**6-Methyladenine**

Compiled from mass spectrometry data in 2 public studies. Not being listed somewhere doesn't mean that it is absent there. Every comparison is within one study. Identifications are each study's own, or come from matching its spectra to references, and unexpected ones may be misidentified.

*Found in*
lake water (microbial community); 1 study
coastal seawater (microbial community); 1 study
open ocean seawater (microbial community); 1 study
seawater (microbial community); 1 study
sea ice (microbial community); 1 study

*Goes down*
particulate matter from incubated surface seawater microbial community, western Antarctic Peninsula; 3 °C and salinity 21 vs 0 °C and salinity 35: 2.3x (n=3)